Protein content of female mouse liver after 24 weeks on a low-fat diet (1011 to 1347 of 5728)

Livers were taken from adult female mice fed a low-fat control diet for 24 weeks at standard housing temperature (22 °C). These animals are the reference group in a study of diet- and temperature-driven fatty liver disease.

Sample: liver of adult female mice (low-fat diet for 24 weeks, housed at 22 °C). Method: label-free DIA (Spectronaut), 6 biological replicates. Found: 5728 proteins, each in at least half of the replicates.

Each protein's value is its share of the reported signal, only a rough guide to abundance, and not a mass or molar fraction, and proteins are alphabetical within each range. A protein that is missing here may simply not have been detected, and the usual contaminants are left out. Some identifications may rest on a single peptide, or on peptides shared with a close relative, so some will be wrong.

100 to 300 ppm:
• Arpc1b (Actin-related protein 2/3 complex subunit 1B)
• Cct7 (T-complex protein 1 subunit eta)
• Faah (Fatty-acid amide hydrolase 1)
• Farsb (Phenylalanine--tRNA ligase beta subunit)
• Fkbp1a (Peptidyl-prolyl cis-trans isomerase FKBP1A)
• Flna (Filamin-A)
• Hykk (Hydroxylysine kinase)
• Isg15 (Ubiquitin-like protein ISG15)
• Mal2 (Protein MAL2)
• Nono (Non-POU domain-containing octamer-binding protein)
• Ola1 (Obg-like ATPase 1)
• Psmd9 (26S proteasome non-ATPase regulatory subunit 9)
• Rmdn2 (Regulator of microtubule dynamics protein 2)
• Tagln2 (Transgelin-2)
• Ugt1a9 (UDP-glucuronosyltransferase 1A9)
• Zfp292 (Zinc finger protein 292)

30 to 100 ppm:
• Aacs (Acetoacetyl-CoA synthetase)
• Abcb6 (ATP-binding cassette sub-family B member 6)
• Acnat2 (Acyl-coenzyme A amino acid N-acyltransferase 2)
• Acot12 (Acetyl-coenzyme A thioesterase)
• Actr2 (Actin-related protein 2)
• Acy1 (Aminoacylase-1)
• Adhfe1 (Hydroxyacid-oxoacid transhydrogenase, mitochondrial)
• Adss1 (Adenylosuccinate synthetase isozyme 1)
• Adss2 (Adenylosuccinate synthetase isozyme 2)
• Ahsa1 (Activator of 90 kDa heat shock protein ATPase homolog 1)
• Ak4 (Adenylate kinase 4, mitochondrial)
• Akr1b1 (Aldo-keto reductase family 1 member B1)
• Aldh16a1 (Aldehyde dehydrogenase family 16 member A1)
• Aldh3b1 (Aldehyde dehydrogenase family 3 member B1)
• Ambp (Protein AMBP)
• Anp32b (Acidic leucine-rich nuclear phosphoprotein 32 family member B)
• Ap1b1 (AP-1 complex subunit beta-1)
• Ap2m1 (AP-2 complex subunit mu)
• Apex1 (DNA repair nuclease/redox regulator APEX1)
• Apoa4 (Apolipoprotein A-IV)
• Apoo (MICOS complex subunit Mic26)
• Apool (MICOS complex subunit Mic27)
• Aqr (RNA helicase aquarius)
• Arcn1 (Coatomer subunit delta)
• Arf5 (ADP-ribosylation factor 5)
• Arid4a (AT-rich interactive domain-containing protein 4A)
• Arl1 (ADP-ribosylation factor-like protein 1)
• Arl6ip1 (ADP-ribosylation factor-like protein 6-interacting protein 1)
• Arl8a (ADP-ribosylation factor-like protein 8A)
• Arpc1a (Actin-related protein 2/3 complex subunit 1A)
• Asah1 (Acid ceramidase)
• Aspg (60 kDa lysophospholipase)
• Atad1 (Outer mitochondrial transmembrane helix translocase)
• Atl3 (Atlastin-3)
• Atp11c (Phospholipid-transporting ATPase 11C)
• Atp2a1 (Sarcoplasmic/endoplasmic reticulum calcium ATPase 1)
• Atp2a3 (Sarcoplasmic/endoplasmic reticulum calcium ATPase 3)
• Atp5if1 (ATPase inhibitor, mitochondrial)
• Atp5mc2 (ATP synthase F(0) complex subunit C2, mitochondrial)
• Atp5pf (ATP synthase peripheral stalk subunit F6, mitochondrial)
• Atp6v1a (V-type proton ATPase catalytic subunit A)
• Atp6v1b2 (V-type proton ATPase subunit B, brain isoform)
• Bbox1 (Gamma-butyrobetaine dioxygenase)
• Bche (Cholinesterase)
• Bgn (Biglycan)
• Brd9 (Bromodomain-containing protein 9)
• Bzw1 (eIF5-mimic protein 2)
• C4b (Complement C4-B)
• Calu (Calumenin)
• Caprin1 (Caprin-1)
• Cct6b (T-complex protein 1 subunit zeta-2)
• Cd68 (Macrosialin)
• Cd81 (CD81 antigen)
• Cdc42 (Cell division control protein 42 homolog)
• Cdo1 (Cysteine dioxygenase type 1)
• Cdv3 (Protein CDV3)
• Cers2 (Ceramide synthase 2)
• Ces3b (Carboxylesterase 3B)
• Cfl2 (Cofilin-2)
• Ckb (Creatine kinase B-type)
• Clec4f (C-type lectin domain family 4 member F)
• Clint1 (Clathrin interactor 1)
• Cluh (Clustered mitochondria protein homolog)
• Cmpk1 (UMP-CMP kinase)
• Cnn3 (Calponin-3)
• Col14a1 (Collagen alpha-1(XIV) chain)
• Col18a1 (Collagen alpha-1(XVIII) chain)
• Col4a2 (Collagen alpha-2(IV) chain)
• Copb2 (Coatomer subunit beta')
• Cope (Coatomer subunit epsilon)
• Copg2 (Coatomer subunit gamma-2)
• Copz1 (Coatomer subunit zeta-1)
• Coro1a (Coronin-1A)
• Coro1b (Coronin-1B)
• Cp (Ceruloplasmin)
• Cpne3 (Copine-3)
• Creg1 (Protein CREG1)
• Crip2 (Cysteine-rich protein 2)
• Cstb (Cystatin-B)
• Ctnnd1 (Catenin delta-1)
• Ctsh (Pro-cathepsin H)
• Cuta (Protein CutA)
• Cyp2a4 (Cytochrome P450 2A4)
• Cyp2c38 (Cytochrome P450 2C38)
• Ddc (Aromatic-L-amino-acid decarboxylase)
• Ddi2 (Protein DDI1 homolog 2)
• Ddx1 (ATP-dependent RNA helicase DDX1)
• Ddx39b (Spliceosome RNA helicase Ddx39b)
• Dera (Deoxyribose-phosphate aldolase)
• Derl1 (Derlin-1)
• Des (Desmin)
• Dglucy (D-glutamate cyclase, mitochondrial)
• Dhcr24 (Delta(24)-sterol reductase)
• Dhrs7 (Dehydrogenase/reductase SDR family member 7)
• Dhtkd1 (2-oxoadipate dehydrogenase complex component E1)
• Dnajb11 (DnaJ homolog subfamily B member 11)
• Dnajc3 (DnaJ homolog subfamily C member 3)
• Dnttip2 (Deoxynucleotidyltransferase terminal-interacting protein 2)
• Dpp3 (Dipeptidyl peptidase 3)
• Dpysl2 (Dihydropyrimidinase-related protein 2)
• Dync1h1 (Cytoplasmic dynein 1 heavy chain 1)
• Ehd3 (EH domain-containing protein 3)
• Eif2s3y (Eukaryotic translation initiation factor 2 subunit 3, Y-linked)
• Eif3c (Eukaryotic translation initiation factor 3 subunit C)
• Eif3e (Eukaryotic translation initiation factor 3 subunit E)
• Eif3j1/Eif3j2 (Eukaryotic translation initiation factor 3 subunit J-A)
• Eif4a2 (Eukaryotic initiation factor 4A-II)
• Eif4e (Eukaryotic translation initiation factor 4E)
• Eif4g1 (Eukaryotic translation initiation factor 4 gamma 1)
• Eif6 (Eukaryotic translation initiation factor 6)
• Elavl1 (ELAV-like protein 1)
• Elob (Elongin-B)
• Elovl5 (Very long chain fatty acid elongase 5)
• Enpep (Glutamyl aminopeptidase)
• Eppk1 (Epiplakin)
• Erap1 (Endoplasmic reticulum aminopeptidase 1)
• Erp44 (Endoplasmic reticulum resident protein 44)
• Fabp3 (Fatty acid-binding protein, heart)
• Fabp5 (Fatty acid-binding protein 5)
• Fads1 (Acyl-CoA (8-3)-desaturase)
• Fam136a (Protein FAM136A)
• Fam162a (Protein FAM162A)
• Fbll1 (RNA 2'-O-methyltransferase FBLL1)
• Fkbp3 (Peptidyl-prolyl cis-trans isomerase FKBP3)
• Fkbp8 (Peptidyl-prolyl cis-trans isomerase FKBP8)
• Fus (RNA-binding protein FUS)
• G3bp1 (Ras GTPase-activating protein-binding protein 1)
• Gchfr (GTP cyclohydrolase 1 feedback regulatory protein)
• Gck (Hexokinase-4)
• Gda (Guanine deaminase)
• Gldc (Glycine dehydrogenase (decarboxylating), mitochondrial)
• Gls2 (Glutaminase liver isoform, mitochondrial)
• Gmppb (Mannose-1-phosphate guanylyltransferase catalytic subunit beta)
• Gne (Bifunctional UDP-N-acetylglucosamine 2-epimerase/N-acetylmannosamine kinase)
• Gnpnat1 (Glucosamine 6-phosphate N-acetyltransferase)
• Gpam (Glycerol-3-phosphate acyltransferase 1, mitochondrial)
• Gphn (Gephyrin)
• Gpt2 (Alanine aminotransferase 2)
• Gpx4 (Phospholipid hydroperoxide glutathione peroxidase GPX4)
• Grn (Progranulin)
• Gsn (Gelsolin)
• Gstm3 (Glutathione S-transferase Mu 3)
• Gstm6 (Glutathione S-transferase Mu 6)
• H2-D1 (H-2 class I histocompatibility antigen, D-B alpha chain)
• H2ac21 (Histone H2A type 2-B)
• Hectd1 (E3 ubiquitin-protein ligase HECTD1)
• Hibadh (3-hydroxyisobutyrate dehydrogenase, mitochondrial)
• Hnmt (Histamine N-methyltransferase)
• Hras (GTPase HRas)
• Hrg (Histidine-rich glycoprotein)
• Hsd3b3 (3 beta-hydroxysteroid dehydrogenase/Delta 5-->4-isomerase type 3)
• Hsd3b7 (3 beta-hydroxysteroid dehydrogenase type 7)
• Hspg2 (Basement membrane-specific heparan sulfate proteoglycan core protein)
• Iars2 (Isoleucine--tRNA ligase, mitochondrial)
• Ifitm2 (Interferon-induced transmembrane protein 2)
• Itih2 (Inter-alpha-trypsin inhibitor heavy chain H2)
• Itih4 (Inter alpha-trypsin inhibitor, heavy chain 4)
• Kars1 (Lysine--tRNA ligase)
• Keg1 (Glycine N-acyltransferase-like protein Keg1)
• Kpnb1 (Importin subunit beta-1)
• Ldah (Lipid droplet-associated hydrolase)
• Lgals1 (Galectin-1)
• Lhpp (Phospholysine phosphohistidine inorganic pyrophosphate phosphatase)
• Lima1 (LIM domain and actin-binding protein 1)
• Lipa (Lysosomal acid lipase/cholesteryl ester hydrolase)
• Lnpep (Leucyl-cystinyl aminopeptidase)
• Lonp2 (Lon protease homolog 2, peroxisomal)
• Lpcat3 (Lysophospholipid acyltransferase 5)
• Lrp1 (Prolow-density lipoprotein receptor-related protein 1)
• Lum (Lumican)
• Lypla2 (Acyl-protein thioesterase 2)
• Lyplal1 (Lysophospholipase-like protein 1)
• M6pr (Cation-dependent mannose-6-phosphate receptor)
• Macroh2a2 (Core histone macro-H2A.2)
• Man2a1 (Alpha-mannosidase 2)
• Manf (Mesencephalic astrocyte-derived neurotrophic factor)
• Map1b (Microtubule-associated protein 1B)
• Mavs (Mitochondrial antiviral-signaling protein)
• Mgll (Monoglyceride lipase)
• Mia2 (Melanoma inhibitory activity protein 2)
• Mlycd (Malonyl-CoA decarboxylase, mitochondrial)
• Mogs (Mannosyl-oligosaccharide glucosidase)
• Mpdu1 (Mannose-P-dolichol utilization defect 1 protein)
• Mrc1 (Macrophage mannose receptor 1)
• mt-Co3 (Cytochrome c oxidase subunit 3)
• Mtap (S-methyl-5'-thioadenosine phosphorylase)
• Mtco1 (Cytochrome c oxidase subunit 1)
• Mtdh (Protein LYRIC)
• Mtpn (Myotrophin)
• Mup3 (Major urinary protein 3)
• Mydgf (Myeloid-derived growth factor)
• Myl9 (Myosin regulatory light polypeptide 9)
• Myo1c (Unconventional myosin-Ic)
• Myof (Myoferlin)
• Naa16 (N-alpha-acetyltransferase 16, NatA auxiliary subunit)
• Napa (Alpha-soluble NSF attachment protein)
• Nars1 (Asparagine--tRNA ligase, cytoplasmic)
• Nat2 (Arylamine N-acetyltransferase 2)
• Ndufa11 (NADH dehydrogenase [ubiquinone] 1 alpha subcomplex subunit 11)
• Ndufa6 (NADH dehydrogenase [ubiquinone] 1 alpha subcomplex subunit 6)
• Ndufb1 (NADH dehydrogenase [ubiquinone] 1 beta subcomplex subunit 1)
• Ndufb4 (NADH dehydrogenase [ubiquinone] 1 beta subcomplex subunit 4)
• Ndufb8 (NADH dehydrogenase [ubiquinone] 1 beta subcomplex subunit 8, mitochondrial)
• Ndufs6 (NADH dehydrogenase [ubiquinone] iron-sulfur protein 6, mitochondrial)
• Nfs1 (Cysteine desulfurase)
• Nipsnap3b (Protein NipSnap homolog 3B)
• Nmt1 (Glycylpeptide N-tetradecanoyltransferase 1)
• Nomo1 (BOS complex subunit NOMO1)
• Npc2 (NPC intracellular cholesterol transporter 2)
• Nsfl1c (NSFL1 cofactor p47)
• Nudt12 (NAD-capped RNA hydrolase NUDT12)
• Obscn (Obscurin)
• P01630 (Ig kappa chain V-II region 7S34.1)
• P01631 (Ig kappa chain V-II region 26-10)
• P01746 (Ig heavy chain V region 93G7)
• P06330 (Ig heavy chain V region AC38 205.12)
• Paics (Bifunctional phosphoribosylaminoimidazole carboxylase/phosphoribosylaminoimidazole succinocarboxamide synthetase)
• Pals2 (Protein PALS2)
• Pcyox1 (Prenylcysteine oxidase 1)
• Pdhb (Pyruvate dehydrogenase E1 component subunit beta, mitochondrial)
• Pdk1 ([Pyruvate dehydrogenase (acetyl-transferring)] kinase isozyme 1, mitochondrial)
• Pdlim5 (PDZ and LIM domain protein 5)
• Pex14 (Peroxisomal membrane protein PEX14)
• Pign (GPI ethanolamine phosphate transferase 1)
• Plg (Plasminogen)
• Pmpca (Mitochondrial-processing peptidase subunit alpha)
• Pold2 (DNA polymerase delta subunit 2)
• Pon3 (Serum paraoxonase/lactonase 3)
• Ppid (Peptidyl-prolyl cis-trans isomerase D)
• Ppil2 (RING-type E3 ubiquitin-protein ligase PPIL2)
• Ppm1b (Protein phosphatase 1B)
• Ppp1cb (Serine/threonine-protein phosphatase PP1-beta catalytic subunit)
• Ppp2r1b (Serine/threonine-protein phosphatase 2A 65 kDa regulatory subunit A beta isoform)
• Prdx4 (Peroxiredoxin-4)
• Prelp (Prolargin)
• Prep (Prolyl endopeptidase)
• Prrc1 (Protein PRRC1)
• Psmb5 (Proteasome subunit beta type-5)
• Psmb7 (Proteasome subunit beta type-7)
• Psmd2 (26S proteasome non-ATPase regulatory subunit 2)
• Psme1 (Proteasome activator complex subunit 1)
• Ptma (Prothymosin alpha)
• Q8WUR0 (Protein C19orf12 homolog)
• Qars1 (Glutamine--tRNA ligase)
• Rab5c (Ras-related protein Rab-5C)
• Rab7a (Ras-related protein Rab-7a)
• Rap1a (Ras-related protein Rap-1A)
• Rars1 (Arginine--tRNA ligase, cytoplasmic)
• Rbbp9 (Serine hydrolase RBBP9)
• Retsat (All-trans-retinol 13,14-reductase)
• Rmdn1 (Regulator of microtubule dynamics protein 1)
• Rps10 (Small ribosomal subunit protein eS10)
• Rps15 (Small ribosomal subunit protein uS19)
• Rps24 (Small ribosomal subunit protein eS24)
• Rtcb (RNA-splicing ligase RtcB homolog)
• Rtn3 (Reticulon-3)
• Rtn4 (Reticulon-4)
• Ryr1 (Ryanodine receptor 1)
• S100a11 (Protein S100-A11)
• Samm50 (Sorting and assembly machinery component 50 homolog)
• Sarnp (SAP domain-containing ribonucleoprotein)
• Scaf8 (SR-related and CTD-associated factor 8)
• Scrn2 (Secernin-2)
• Sdhd (Succinate dehydrogenase [ubiquinone] cytochrome b small subunit, mitochondrial)
• Sec13 (Protein SEC13 homolog)
• Sec22b (Vesicle-trafficking protein SEC22b)
• Septin11 (Septin-11)
• Septin7 (Septin-7)
• Septin9 (Septin-9)
• Serpina1d (Alpha-1-antitrypsin 1-4)
• Sfpq (Splicing factor, proline- and glutamine-rich)
• Sh3bgrl (Adapter Sh3bgrl)
• Slc22a1 (Solute carrier family 22 member 1)
• Slc25a21 (Mitochondrial 2-oxodicarboxylate carrier)
• Slc27a1 (Long-chain fatty acid transport protein 1)
• Slc29a1 (Equilibrative nucleoside transporter 1)
• Slc67a1 (Solute carrier family 22 member 18)
• Smarcc2 (SWI/SNF complex subunit SMARCC2)
• Snrnp200 (U5 small nuclear ribonucleoprotein 200 kDa helicase)
• Snrpb/Snrpn (Small nuclear ribonucleoprotein-associated protein B)
• Snrpd3 (Small nuclear ribonucleoprotein Sm D3)
• Snrpe (Small nuclear ribonucleoprotein E)
• Snrpg (Small nuclear ribonucleoprotein G)
• Sntb1 (Beta-1-syntrophin)
• Snx12 (Sorting nexin-12)
• Snx3 (Sorting nexin-3)
• Snx5 (Sorting nexin-5)
• Sptbn1 (Spectrin beta chain, non-erythrocytic 1)
• Sqor (Sulfide:quinone oxidoreductase, mitochondrial)
• Srp54 (Signal recognition particle subunit SRP54)
• Srp68 (Signal recognition particle subunit SRP68)
• Steap4 (Metalloreductase STEAP4)
• Stom (Stomatin)
• Sult1c2 (Sulfotransferase 1C2)
• Surf4 (Surfeit locus protein 4)
• Tardbp (TAR DNA-binding protein 43)
• Tbca (Tubulin-specific chaperone A)
• Tfam (Transcription factor A, mitochondrial)
• Timm44 (Mitochondrial import inner membrane translocase subunit TIM44)
• Tma7 (Translation machinery-associated protein 7)
• Tmco1 (Calcium load-activated calcium channel)
• Tmed10 (Transmembrane emp24 domain-containing protein 10)
• Tmed4 (Transmembrane emp24 domain-containing protein 4)
• Tmem135 (Transmembrane protein 135)
• Tmem33 (Transmembrane protein 33)
• Tomm20 (Mitochondrial import receptor subunit TOM20 homolog)
• Tpd52l2 (Tumor protein D54)
• Tpm4 (Tropomyosin alpha-4 chain)
• Tpp2 (Tripeptidyl-peptidase 2)
• Tspo (Translocator protein)
• Tubb2a (Tubulin beta-2A chain)
• Txnl1 (Thioredoxin-like protein 1)
• Txnrd2 (Thioredoxin reductase 2, mitochondrial)
• Ufc1 (Ubiquitin-fold modifier-conjugating enzyme 1)
• Uggt1 (UDP-glucose:glycoprotein glucosyltransferase 1)
• Uqcr10 (Cytochrome b-c1 complex subunit 9)
• Usp14 (Ubiquitin carboxyl-terminal hydrolase 14)
• Vars1 (Valine--tRNA ligase)
• Vps35 (Vacuolar protein sorting-associated protein 35)
• Ybx1 (Y-box-binding protein 1)
• Ywhah (14-3-3 protein eta)